Lipid mediators in serum of male C57BL/6J mice housed at 22°C for one hour

Serum was collected by cardiac puncture from male C57BL/6J mice kept at standard room temperature for one hour, serving as controls for a short cold challenge. The polyunsaturated fatty acid-derived lipid mediators (oxylipins) were extracted by solid-phase extraction and measured by targeted LC-MS/MS. The study asks whether adipose 12-lipoxygenase releases lipid signals into the blood during cold adaptation.

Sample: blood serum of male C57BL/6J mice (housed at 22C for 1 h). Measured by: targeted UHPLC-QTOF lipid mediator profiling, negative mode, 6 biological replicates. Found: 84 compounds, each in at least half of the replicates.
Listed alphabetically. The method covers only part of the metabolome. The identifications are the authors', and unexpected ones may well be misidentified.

* 10-HDHA
* 11,12-DiHETrE
* 11,12-EET
* 11-HDHA: detected in 3 of 6
* 11-HEPE
* 11-HETE
* 11beta-PGF2a or PGF2b: detected in 4 of 6
* 12(13)-EpOME
* 12,13-DiHOME
* 12-HEPE
* 12-HETE
* 12-OxoETE
* 13,14-Dihydro-15-keto-PGA2: detected in 4 of 6
* 13,14-dihydro-15-keto-PGD2
* 13,14-dihydro-15-keto-PGE2: detected in 5 of 6
* 13,14-dihydro-15-keto-PGF2a: detected in 5 of 6
* 13,14-dihydro-PGE1
* 13-HDHA: detected in 3 of 6
* 13-HODE
* 13-HOTrE
* 13-OxoODE
* 14(15)-EpETE
* 14,15-DiHETrE
* 14,15-EET
* 14-HDHA
* 15-Deoxy-PGD2: detected in 3 of 6
* 15-Deoxy-PGJ2: detected in 5 of 6
* 15-HEPE
* 15-HETE
* 15-HETrE
* 15-keto-PGF2a: detected in 3 of 6
* 15-OxoETE
* 16(17)-EpDPE
* 16-HDHA
* 16-HETE
* 17(18)-EpETE
* 17,18-DiHETE
* 17-HDHA: detected in 3 of 6
* 17-HETE
* 18-HEPE
* 18-HETE
* 19(20)-EpDPE
* 19,20-DiHDPA
* 20-HDHA
* 20-HETE
* 4-HDHA
* 5,6-DiHETE: detected in 4 of 6
* 5,6-DiHETrE
* 5,6-EET
* 5-HEPE
* 5-HETE
* 5-HETrE
* 5-iPF2a-VI: detected in 5 of 6
* 5-OxoETE
* 7-HDHA: detected in 5 of 6
* 8,9-DiHETrE
* 8,9-EET
* 8-HDHA
* 8-HEPE
* 8-HETE
* 8-HETrE
* 8-iso-PGF2a: detected in 5 of 6
* 9(10)-EpOME
* 9,10-DiHOME
* 9-HEPE
* 9-HETE
* 9-HODE
* 9-HOTrE
* 9-OxoODE
* Bicyclo-PGE2: detected in 4 of 6
* delta12-PGJ2
* Hepoxilin A3: detected in 5 of 6
* LXA4: detected in 3 of 6
* PGA2 or PGJ2
* PGD2: detected in 4 of 6
* PGD3 or PGE3: detected in 3 of 6
* PGE1 or PGD1: detected in 3 of 6
* PGE2 or PGD2: detected in 5 of 6
* PGF1a
* PGK2: detected in 3 of 6
* RvD2
* Tetranor-12-HETE
* Tetranor-PGFM: detected in 3 of 6
* TXB2

The mediators detected come from arachidonic, eicosapentaenoic, docosahexaenoic and linoleic acids, made by the cyclooxygenase, lipoxygenase and cytochrome P450 pathways. Because serum is prepared by letting blood clot, platelet-derived eicosanoids such as TXB2 and 12-HETE are partly generated after collection.